# Tc00.1047053507143.10 Signal peptidase complex subunit 3, Trypanosoma cruzi [Q4DD27]

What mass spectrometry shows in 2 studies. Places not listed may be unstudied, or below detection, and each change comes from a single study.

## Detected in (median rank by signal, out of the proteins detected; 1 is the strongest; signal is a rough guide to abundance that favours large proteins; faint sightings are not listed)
  amastigotes	#910 of 4700 (1 study)
  trypomastigotes	#820 of 3400 (1 study)
  epimastigotes	#1600 of 7500 (1 study)
  cultured cells	#2300 of 3300 (1 study)

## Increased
  cell-derived trypomastigotes vs epimastigotes [Trypanosoma cruzi Sylvio X10 cell culture-derived trypomastigotes from infected H9-C2 cardiomyocyte cultures vs Trypanosoma cruzi Sylvio X10 epimastigotes from axenic culture]: 2× (n=4)

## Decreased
  amastigotes vs epimastigotes [Trypanosoma cruzi Sylvio X10 amastigotes purified from infected H9-C2 cardiomyocyte cultures vs Trypanosoma cruzi Sylvio X10 epimastigotes from axenic culture]: 1.6× (n=4)